**Sf3b6 Splicing factor 3B, subunit 6 in Rattus norvegicus [A0A8I6AFT8]**

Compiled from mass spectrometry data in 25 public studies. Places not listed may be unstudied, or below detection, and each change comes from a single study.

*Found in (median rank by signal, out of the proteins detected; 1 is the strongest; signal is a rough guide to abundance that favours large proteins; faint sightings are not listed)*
• INS-1E cells — no. 1200 of 10000 (1 study)
• glomerulus — no. 1100 of 6200 (1 study)
• atrial cardiomyocytes — no. 1000 of 4400 (1 study)
• bone marrow mesenchymal stromal cells — no. 1600 of 7300 (1 study)
• kidney tubules — no. 1600 of 5900 (1 study)
• testis — no. 1700 of 5600 (1 study)
• heart primordium — no. 2100 of 7200 (1 study)
• kidney — no. 2400 of 7300 (3 studies, 1400 to 3200)
• PC12 cells — no. 1700 of 3600 (1 study)
• cardiomyocytes — no. 1800 of 4000 (1 study)
• neurointermediate lobe of pituitary — no. 2400 of 7000 (1 study)
• primitive heart tube — no. 2500 of 7100 (1 study)
• lung — no. 2700 of 7600 (2 studies, 2300 to 3100)
• cultured neuronal cells — no. 2500 of 6300 (1 study)
• cerebral cortex — no. 2400 of 3900 (1 study)
• thymus — no. 2400 of 3800 (1 study)
• cortical neurons — no. 2700 of 4700 (1 study)
• INS-1 cells — no. 2800 of 4600 (1 study)
• liver — no. 3200 of 5900 (2 studies, 2600 to 3800)
• hippocampus — no. 4700 of 8500 (2 studies, 4000 to 5400)
• spinal cord — no. 4300 of 6700 (2 studies, 4200 to 4400)

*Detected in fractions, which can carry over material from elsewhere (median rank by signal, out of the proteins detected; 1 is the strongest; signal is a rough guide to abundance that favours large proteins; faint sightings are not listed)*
• INS-1E cells, membranes — no. 730 of 9300 (1 study)
• INS-1E cells, nucleus — no. 790 of 9300 (1 study)
• liver, microsomes — no. 1500 of 5400 (1 study)

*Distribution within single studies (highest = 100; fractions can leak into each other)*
• testis 100, kidney 62, lung 60
• fractions of INS-1E cells: nucleus 100, membranes 76, whole 38, cytoplasm 12

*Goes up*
• angiotumoroid (tumor cells plus microvascular fragments) vs tumor cell spheroid, in angiotumoroids of primary rat breast tumor cells co-cultured with adipose-derived microvascular fragments in low-attachment culture vs spheroids of primary rat breast tumor cells grown in low-attachment culture: 1.6× (n=4)
• 4 h after 13.5 min ischemia-reperfusion vs early time point, without preconditioning, in left ventricular myocardium of adult male Sprague-Dawley rats: 1.4× (n=8)
• 3 h after oleic acid vs before treatment, in lung tissue of rats: 1.6× (n=3)

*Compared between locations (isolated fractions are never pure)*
• cytoplasm vs total lysate, in Rattus norvegicus INS-1E cells: 4.2× lower (n=3)
• membrane fraction vs total lysate, in Rattus norvegicus INS-1E cells: 1.5× higher (n=3)
• nucleus vs total lysate, in Rattus norvegicus INS-1E cells: 2.5× higher (n=3)
• testis vs kidney, in Rattus norvegicus: 1.7× higher (n=4)